== Serine/arginine repetitive matrix protein 3 (SRRM3), Homo sapiens [A6NNA2] ==

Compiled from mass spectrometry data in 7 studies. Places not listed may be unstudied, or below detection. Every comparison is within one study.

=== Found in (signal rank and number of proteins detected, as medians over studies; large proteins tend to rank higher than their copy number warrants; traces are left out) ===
  KCNR cells: #3200 of 8700 (1 study)
  MAST109 cells: #3400 of 8700 (1 study)
  SH-SY5Y cells: #4400 of 8700 (3 studies, 2800 to 5700)
  Mast97 cells: #4800 of 8700 (1 study)
  Merkel cell carcinoma xenograft tumor (Homo sapiens with Mus musculus): #6100 of 11000 (1 study)

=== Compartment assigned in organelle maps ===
  nucleus: NCI-H727 cells

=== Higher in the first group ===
  day 7 of neuronal induction vs undifferentiated iPSCs, in human iPSC-derived cells carrying doxycycline-inducible NGN2, cultured feeder-free: quantified only in Day 7 neurons (n=3)
  day 14 of neuronal induction vs undifferentiated iPSCs, in human iPSC-derived cells carrying doxycycline-inducible NGN2, cultured feeder-free: quantified only in Day 14 neurons (n=3)

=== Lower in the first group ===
  iPSC 201B7 vs parental dermal fibroblasts, in human induced pluripotent stem cells 201B7 vs human dermal fibroblasts HDF1388 in culture: quantified only in Fibroblasts (n=3)